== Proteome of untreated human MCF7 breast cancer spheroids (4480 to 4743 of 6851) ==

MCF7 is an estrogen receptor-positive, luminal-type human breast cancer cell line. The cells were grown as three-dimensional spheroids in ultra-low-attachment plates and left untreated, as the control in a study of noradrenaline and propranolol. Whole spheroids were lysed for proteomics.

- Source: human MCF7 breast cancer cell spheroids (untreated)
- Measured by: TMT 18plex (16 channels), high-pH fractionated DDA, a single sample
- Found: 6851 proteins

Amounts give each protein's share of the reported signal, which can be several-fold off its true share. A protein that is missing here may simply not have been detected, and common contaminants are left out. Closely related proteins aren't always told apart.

4480. CLEC16A Protein CLEC16A | 14 ppm
4481. SNU13 NHP2-like protein 1 | 14 ppm
4482. MAPKAPK3 MAP kinase-activated protein kinase 3 | 14 ppm
4483. OSMR Oncostatin-M-specific receptor subunit beta | 14 ppm
4484. SSBP3 Single-stranded DNA-binding protein 3 | 14 ppm
4485. BRWD1 Bromodomain and WD repeat-containing protein 1 | 14 ppm
4486. RAB8B Ras-related protein Rab-8B | 14 ppm
4487. TAF6L TAF6-like RNA polymerase II p300/CBP-associated factor-associated factor 65 kDa subunit 6L | 14 ppm
4488. TNFAIP8 Tumor necrosis factor alpha-induced protein 8 | 14 ppm
4489. CYBRD1 Plasma membrane ascorbate-dependent reductase CYBRD1 | 14 ppm
4490. ICA1 Islet cell autoantigen 1 | 14 ppm
4491. VMA22 Vacuolar ATPase assembly protein VMA22 | 14 ppm
4492. PALM Paralemmin-1 | 14 ppm
4493. CUL7 Cullin-7 | 14 ppm
4494. IFT81 Intraflagellar transport protein 81 homolog | 14 ppm
4495. NDFIP1 NEDD4 family-interacting protein 1 | 14 ppm
4496. AFG2A ATPase family gene 2 protein homolog A | 14 ppm
4497. MKRN2 E3 ubiquitin-protein ligase makorin-2 | 14 ppm
4498. TBC1D24 TBC1 domain family member 24 | 14 ppm
4499. RPS6KA2 Ribosomal protein S6 kinase alpha-2 | 14 ppm
4500. POMT1 Protein O-mannosyl-transferase 1 | 14 ppm
4501. ENSEMBL:ENSBTAP00000037665 (Bos taurus) similar to Pregnancy zone protein, partial | 14 ppm
4502. ZWINT Outer kinetochore KNL1 complex subunit ZWINT | 14 ppm
4503. CRELD1 Protein disulfide isomerase CRELD1 | 14 ppm
4504. LRRC1 Leucine-rich repeat-containing protein 1 | 14 ppm
4505. GNPDA2 Glucosamine-6-phosphate deaminase 2 | 14 ppm
4506. PYGO2 Pygopus homolog 2 | 14 ppm
4507. PPP1R37 Protein phosphatase 1 regulatory subunit 37 | 14 ppm
4508. PIAS3 E3 SUMO-protein ligase PIAS3 | 14 ppm
4509. SEPTIN10 Septin-10 | 14 ppm
4510. AP4B1 AP-4 complex subunit beta-1 | 14 ppm
4511. BRF1 Transcription factor IIIB 90 kDa subunit | 14 ppm
4512. RAB34 Ras-related protein Rab-34 | 14 ppm
4513. EPB41 Protein 4.1 | 14 ppm
4514. LYRM7 Complex III assembly factor LYRM7 | 14 ppm
4515. MBNL1 Muscleblind-like protein 1 | 14 ppm
4516. NDUFB8 NADH dehydrogenase [ubiquinone] 1 beta subcomplex subunit 8, mitochondrial | 14 ppm
4517. ISY1 Pre-mRNA-splicing factor ISY1 homolog | 14 ppm
4518. KTI12 Protein KTI12 homolog | 14 ppm
4519. SETX Probable helicase senataxin | 14 ppm
4520. INTS10 Integrator complex subunit 10 | 14 ppm
4521. GALNT11 Polypeptide N-acetylgalactosaminyltransferase 11 | 14 ppm
4522. SLC6A6 Sodium- and chloride-dependent taurine transporter | 14 ppm
4523. CASC3 Protein CASC3 | 14 ppm
4524. METTL26 Methyltransferase-like 26 | 14 ppm
4525. UEVLD Ubiquitin-conjugating enzyme E2 variant 3 | 14 ppm
4526. CHCHD4 Mitochondrial intermembrane space import and assembly protein 40 | 14 ppm
4527. AURKA Aurora kinase A | 14 ppm
4528. LIMD1 LIM domain-containing protein 1 | 14 ppm
4529. HDDC3 Guanosine-3',5'-bis(diphosphate) 3'-pyrophosphohydrolase MESH1 | 14 ppm
4530. LGALS8 Galectin-8 | 14 ppm
4531. FCSK L-fucose kinase | 14 ppm
4532. TAF9B Transcription initiation factor TFIID subunit 9B | 14 ppm
4533. GATB Glutamyl-tRNA(Gln) amidotransferase subunit B, mitochondrial | 14 ppm
4534. NR3C1 Glucocorticoid receptor | 14 ppm
4535. PHLDB2 Pleckstrin homology-like domain family B member 2 | 14 ppm
4536. MACROD1 ADP-ribose glycohydrolase MACROD1 | 14 ppm
4537. TOP3B DNA topoisomerase 3-beta-1 | 14 ppm
4538. ZBTB14 Zinc finger and BTB domain-containing protein 14 | 14 ppm
4539. RBP7 Retinoid-binding protein 7 | 14 ppm
4540. PPP2R5C Serine/threonine-protein phosphatase 2A 56 kDa regulatory subunit gamma isoform | 14 ppm
4541. SAMD1 Sterile alpha motif domain-containing protein 1 | 14 ppm
4542. FOCAD Focadhesin | 14 ppm
4543. TSEN54 tRNA-splicing endonuclease subunit Sen54 | 14 ppm
4544. MPC2 Mitochondrial pyruvate carrier 2 | 14 ppm
4545. TRAPPC1 Trafficking protein particle complex subunit 1 | 14 ppm
4546. LDLRAP1 Low density lipoprotein receptor adapter protein 1 | 14 ppm
4547. ATP7A Copper-transporting ATPase 1 | 14 ppm
4548. PCF11 Pre-mRNA cleavage complex 2 protein Pcf11 | 14 ppm
4549. ZMYND11 Zinc finger MYND domain-containing protein 11 | 14 ppm
4550. DIP2C Disco-interacting protein 2 homolog C | 14 ppm
4551. CDK19 Cyclin-dependent kinase 19 | 14 ppm
4552. SERINC5 Serine incorporator 5 | 14 ppm
4553. TUBA4A Tubulin alpha-4A chain | 14 ppm
4554. ZNHIT2 Zinc finger HIT domain-containing protein 2 | 14 ppm
4555. DHX40 Probable ATP-dependent RNA helicase DHX40 | 14 ppm
4556. UBE2F NEDD8-conjugating enzyme UBE2F | 13 ppm
4557. NDUFV3 NADH dehydrogenase [ubiquinone] flavoprotein 3, mitochondrial | 13 ppm
4558. AKAP11 A-kinase anchor protein 11 | 13 ppm
4559. FBXW2 F-box/WD repeat-containing protein 2 | 13 ppm
4560. SELENOT Thioredoxin reductase-like selenoprotein T | 13 ppm
4561. LYRM2 LYR motif-containing protein 2 | 13 ppm
4562. HEATR5A HEAT repeat-containing protein 5A | 13 ppm
4563. HAUS6 HAUS augmin-like complex subunit 6 | 13 ppm
4564. RAB6D Ras-related protein Rab-6D | 13 ppm
4565. ANKRD13A Ankyrin repeat domain-containing protein 13A | 13 ppm
4566. DHRS1 Dehydrogenase/reductase SDR family member 1 | 13 ppm
4567. TAF1 Transcription initiation factor TFIID subunit 1 | 13 ppm
4568. TRPM4 Transient receptor potential cation channel subfamily M member 4 | 13 ppm
4569. FNDC3B Fibronectin type III domain-containing protein 3B | 13 ppm
4570. MTHFSD Methenyltetrahydrofolate synthase domain-containing protein | 13 ppm
4571. TUT7 Terminal uridylyltransferase 7 | 13 ppm
4572. SNRPC U1 small nuclear ribonucleoprotein C | 13 ppm
4573. USP30 Ubiquitin carboxyl-terminal hydrolase 30 | 13 ppm
4574. NBR1 Next to BRCA1 gene 1 protein | 13 ppm
4575. RSRC1 Serine/Arginine-related protein 53 | 13 ppm
4576. SNX18 Sorting nexin-18 | 13 ppm
4577. MED17 Mediator of RNA polymerase II transcription subunit 17 | 13 ppm
4578. CLIP2 CAP-Gly domain-containing linker protein 2 | 13 ppm
4579. TONSL Tonsoku-like protein | 13 ppm
4580. BECN1 Beclin-1 | 13 ppm
4581. FAM219A Protein FAM219A | 13 ppm
4582. PRKD2 Serine/threonine-protein kinase D2 | 13 ppm
4583. REEP6 Receptor expression-enhancing protein 6 | 13 ppm
4584. USF1 Upstream stimulatory factor 1 | 13 ppm
4585. ATP5F1D ATP synthase F(1) complex subunit delta, mitochondrial | 13 ppm
4586. SMIM7 Small integral membrane protein 7 | 13 ppm
4587. ABRAXAS2 BRISC complex subunit Abraxas 2 | 13 ppm
4588. HSD3B7 3 beta-hydroxysteroid dehydrogenase type 7 | 13 ppm
4589. ITM2B Integral membrane protein 2B | 13 ppm
4590. TRIM47 E3 ubiquitin-protein ligase TRIM47 | 13 ppm
4591. GPRC5C G-protein coupled receptor family C group 5 member C | 13 ppm
4592. RAB27B Ras-related protein Rab-27B | 13 ppm
4593. POLR2L DNA-directed RNA polymerases I, II, and III subunit RPABC5 | 13 ppm
4594. ZNF592 Zinc finger protein 592 | 13 ppm
4595. GOLGA7 Golgin subfamily A member 7 | 13 ppm
4596. ZDHHC17 Palmitoyltransferase ZDHHC17 | 13 ppm
4597. GNAQ Guanine nucleotide-binding protein G(q) subunit alpha | 13 ppm
4598. PIEZO1 Piezo-type mechanosensitive ion channel component 1 | 13 ppm
4599. GPATCH8 G patch domain-containing protein 8 | 13 ppm
4600. MRPS24 Small ribosomal subunit protein uS3m | 13 ppm
4601. RNASEH2B Ribonuclease H2 subunit B | 13 ppm
4602. ZGPAT Zinc finger CCCH-type with G patch domain-containing protein | 13 ppm
4603. CASP6 Caspase-6 | 13 ppm
4604. TBC1D30 TBC1 domain family member 30 | 13 ppm
4605. SRD5A3 Polyprenal reductase | 13 ppm
4606. RNF169 E3 ubiquitin-protein ligase RNF169 | 13 ppm
4607. NAA40 N-alpha-acetyltransferase 40 | 13 ppm
4608. ARIH2 E3 ubiquitin-protein ligase ARIH2 | 13 ppm
4609. METTL15 12S rRNA N(4)-cytidine methyltransferase METTL15 | 13 ppm
4610. REFSEQ:XP_001252647 (Bos taurus) similar to endopin 2B | 13 ppm
4611. CCPG1 Cell cycle progression protein 1 | 13 ppm
4612. CMC1 COX assembly mitochondrial protein homolog | 13 ppm
4613. MAN2B2 Epididymis-specific alpha-mannosidase | 13 ppm
4614. MFAP3 Microfibril-associated glycoprotein 3 | 13 ppm
4615. ABRAXAS1 BRCA1-A complex subunit Abraxas 1 | 13 ppm
4616. PTCD1 Pentatricopeptide repeat-containing protein 1, mitochondrial | 13 ppm
4617. SLC25A19 Mitochondrial thiamine pyrophosphate carrier | 13 ppm
4618. TBC1D9 TBC1 domain family member 9 | 13 ppm
4619. UBTD1 Ubiquitin domain-containing protein 1 | 13 ppm
4620. MON1B Vacuolar fusion protein MON1 homolog B | 13 ppm
4621. MED22 Mediator of RNA polymerase II transcription subunit 22 | 13 ppm
4622. DOCK9 Dedicator of cytokinesis protein 9 | 13 ppm
4623. TMX4 Thioredoxin-related transmembrane protein 4 | 13 ppm
4624. RUNX3 Runt-related transcription factor 3 | 13 ppm
4625. NARS2 Asparaginyl-tRNA synthetase | 13 ppm
4626. SRXN1 Sulfiredoxin-1 | 13 ppm
4627. NSD3 Histone-lysine N-methyltransferase NSD3 | 13 ppm
4628. ERI1 3'-5' exoribonuclease 1 | 13 ppm
4629. RAB29 Ras-related protein Rab-7L1 | 13 ppm
4630. NSL1 Kinetochore-associated protein NSL1 homolog | 13 ppm
4631. TMEM9B Transmembrane protein 9B | 13 ppm
4632. TTC38 Tetratricopeptide repeat protein 38 | 13 ppm
4633. PIP4P1 Type 1 phosphatidylinositol 4,5-bisphosphate 4-phosphatase | 13 ppm
4634. ARHGEF10 Rho guanine nucleotide exchange factor 10 | 13 ppm
4635. TAF2 Transcription initiation factor TFIID subunit 2 | 13 ppm
4636. PLXNA1 Plexin-A1 | 13 ppm
4637. MRPL42 Large ribosomal subunit protein mL42 | 13 ppm
4638. EYA3 Protein phosphatase EYA3 | 13 ppm
4639. GFM2 Ribosome-releasing factor 2, mitochondrial | 13 ppm
4640. MTX3 Metaxin-3 | 13 ppm
4641. ITSN1 Intersectin-1 | 13 ppm
4642. TUFT1 Tuftelin | 13 ppm
4643. CXXC1 CXXC-type zinc finger protein 1 | 13 ppm
4644. DSN1 Kinetochore-associated protein DSN1 homolog | 13 ppm
4645. RNF167 E3 ubiquitin-protein ligase RNF167 | 13 ppm
4646. ANKS1A Ankyrin repeat and SAM domain-containing protein 1A | 13 ppm
4647. MED8 Mediator of RNA polymerase II transcription subunit 8 | 13 ppm
4648. FBLN1 (Bos taurus) similar to fibulin-1 C isoform 1 | 13 ppm
4649. LPCAT2 Lysophosphatidylcholine acyltransferase 2 | 13 ppm
4650. LRCH3 DISP complex protein LRCH3 | 13 ppm
4651. BIRC2 Baculoviral IAP repeat-containing protein 2 | 12 ppm
4652. OSBPL11 Oxysterol-binding protein-related protein 11 | 12 ppm
4653. LPGAT1 Acyl-CoA:lysophosphatidylglycerol acyltransferase 1 | 12 ppm
4654. TAF10 Transcription initiation factor TFIID subunit 10 | 12 ppm
4655. CHLSN Protein cholesin | 12 ppm
4656. KAT8 Histone acetyltransferase KAT8 | 12 ppm
4657. COMMD1 COMM domain-containing protein 1 | 12 ppm
4658. SPINDOC Spindlin interactor and repressor of chromatin-binding protein | 12 ppm
4659. PBLD Phenazine biosynthesis-like domain-containing protein | 12 ppm
4660. GNPAT Dihydroxyacetone phosphate acyltransferase | 12 ppm
4661. GDPGP1 GDP-D-glucose phosphorylase 1 | 12 ppm
4662. AP1S2 AP-1 complex subunit sigma-2 | 12 ppm
4663. RELCH RAB11-binding protein RELCH | 12 ppm
4664. PPP4R1 Serine/threonine-protein phosphatase 4 regulatory subunit 1 | 12 ppm
4665. AFTPH Aftiphilin | 12 ppm
4666. EPB41L5 Band 4.1-like protein 5 | 12 ppm
4667. FZD6 Frizzled-6 | 12 ppm
4668. NECTIN4 Nectin-4 | 12 ppm
4669. CCNB2 G2/mitotic-specific cyclin-B2 | 12 ppm
4670. ORMDL2 ORM1-like protein 2 | 12 ppm
4671. UGGT2 UDP-glucose:glycoprotein glucosyltransferase 2 | 12 ppm
4672. RFX5 DNA-binding protein RFX5 | 12 ppm
4673. TSC22D2 TSC22 domain family protein 2 | 12 ppm
4674. ZC3H7B Zinc finger CCCH domain-containing protein 7B | 12 ppm
4675. GABPB1 GA-binding protein subunit beta-1 | 12 ppm
4676. GNL3L Guanine nucleotide-binding protein-like 3-like protein | 12 ppm
4677. WIPI2 WD repeat domain phosphoinositide-interacting protein 2 | 12 ppm
4678. CLNS1A Methylosome subunit pICln | 12 ppm
4679. DYRK1B Dual specificity tyrosine-phosphorylation-regulated kinase 1B | 12 ppm
4680. DYNC2H1 Cytoplasmic dynein 2 heavy chain 1 | 12 ppm
4681. TAF4 Transcription initiation factor TFIID subunit 4 | 12 ppm
4682. MUL1 Mitochondrial ubiquitin ligase activator of NFKB 1 | 12 ppm
4683. CLIC6 Chloride intracellular channel protein 6 | 12 ppm
4684. SPANXC Sperm protein associated with the nucleus on the X chromosome C | 12 ppm
4685. CEMIP2 Cell surface hyaluronidase CEMIP2 | 12 ppm
4686. DMXL1 DmX-like protein 1 | 12 ppm
4687. SEC14L1 SEC14-like protein 1 | 12 ppm
4688. TIMM21 Mitochondrial import inner membrane translocase subunit Tim21 | 12 ppm
4689. PLD1 Phospholipase D1 | 12 ppm
4690. ZNF330 Zinc finger protein 330 | 12 ppm
4691. BCL7B B-cell CLL/lymphoma 7 protein family member B | 12 ppm
4692. RARS2 Probable arginine--tRNA ligase, mitochondrial | 12 ppm
4693. MAPK13 Mitogen-activated protein kinase 13 | 12 ppm
4694. UBE2L6 Ubiquitin/ISG15-conjugating enzyme E2 L6 | 12 ppm
4695. BMP2K BMP-2-inducible protein kinase | 12 ppm
4696. ACADS Short-chain specific acyl-CoA dehydrogenase, mitochondrial | 12 ppm
4697. TNK1 Non-receptor tyrosine-protein kinase TNK1 | 12 ppm
4698. COMMD10 COMM domain-containing protein 10 | 12 ppm
4699. TSC22D1 TSC22 domain family protein 1 | 12 ppm
4700. CEP170B Centrosomal protein of 170 kDa protein B | 12 ppm
4701. RBFOX3 RNA binding protein fox-1 homolog 3 | 12 ppm
4702. PLD6 Mitochondrial cardiolipin hydrolase | 12 ppm
4703. ZNF318 Zinc finger protein 318 | 12 ppm
4704. SOWAHC Ankyrin repeat domain-containing protein SOWAHC | 12 ppm
4705. SLC17A5 Sialin | 12 ppm
4706. TIMM9 Mitochondrial import inner membrane translocase subunit Tim9 | 12 ppm
4707. ARL2BP ADP-ribosylation factor-like protein 2-binding protein | 12 ppm
4708. MCRS1 Microspherule protein 1 | 12 ppm
4709. NOM1 Nucleolar MIF4G domain-containing protein 1 | 12 ppm
4710. NFKBIB NF-kappa-B inhibitor beta | 12 ppm
4711. HMMR Hyaluronan mediated motility receptor | 12 ppm
4712. TOMM22 Mitochondrial import receptor subunit TOM22 homolog | 12 ppm
4713. P4HTM Transmembrane prolyl 4-hydroxylase | 12 ppm
4714. RPS6KA4 Ribosomal protein S6 kinase alpha-4 | 12 ppm
4715. FAM98C Protein FAM98C | 12 ppm
4716. MIOS GATOR2 complex protein MIOS | 12 ppm
4717. CDKAL1 Threonylcarbamoyladenosine tRNA methylthiotransferase | 12 ppm
4718. NCAPH2 Condensin-2 complex subunit H2 | 12 ppm
4719. KDSR 3-ketodihydrosphingosine reductase | 12 ppm
4720. NDUFB11 NADH dehydrogenase [ubiquinone] 1 beta subcomplex subunit 11, mitochondrial | 12 ppm
4721. MAFF Transcription factor MafF | 12 ppm
4722. VPS37C Vacuolar protein sorting-associated protein 37C | 12 ppm
4723. DCAF5 DDB1- and CUL4-associated factor 5 | 12 ppm
4724. PPP1R16A Protein phosphatase 1 regulatory subunit 16A | 12 ppm
4725. TAF9 Transcription initiation factor TFIID subunit 9 | 12 ppm
4726. DAPK3 Death-associated protein kinase 3 | 12 ppm
4727. ZNF346 Zinc finger protein 346 | 12 ppm
4728. ATP13A3 Polyamine-transporting ATPase 13A3 | 12 ppm
4729. TIMM13 Mitochondrial import inner membrane translocase subunit Tim13 | 12 ppm
4730. RNF25 E3 ubiquitin-protein ligase RNF25 | 12 ppm
4731. GPC1 Glypican-1 | 12 ppm
4732. B2M Beta-2-microglobulin | 12 ppm
4733. TIMM29 Mitochondrial import inner membrane translocase subunit Tim29 | 12 ppm
4734. SMAD1 Mothers against decapentaplegic homolog 1 | 12 ppm
4735. Q6ZSR9 Uncharacterized protein FLJ45252 | 12 ppm
4736. NME7 Nucleoside diphosphate kinase homolog 7 | 12 ppm
4737. NSD2 Histone-lysine N-methyltransferase NSD2 | 12 ppm
4738. TMSB4X Thymosin beta-4 | 12 ppm
4739. ANO6 Anoctamin-6 | 12 ppm
4740. FRK Tyrosine-protein kinase FRK | 12 ppm
4741. SH3BP4 SH3 domain-binding protein 4 | 12 ppm
4742. ACOT11 Acyl-coenzyme A thioesterase 11 | 12 ppm
4743. PHF10 PHD finger protein 10 | 12 ppm